Title: Sus scrofa VIRMA, Protein virilizer homolog isoform X1

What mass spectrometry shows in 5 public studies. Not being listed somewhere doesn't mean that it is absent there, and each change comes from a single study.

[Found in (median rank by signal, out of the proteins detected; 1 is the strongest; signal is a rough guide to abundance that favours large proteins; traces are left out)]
oocytes: #710 of 1700 (1 study)
lung: #2300 of 6100 (1 study)
pituitary gland: #3000 of 6400 (1 study)
pancreatic ductal organoids: #3700 of 8300 (1 study)
endometrium: #3200 of 5100 (1 study)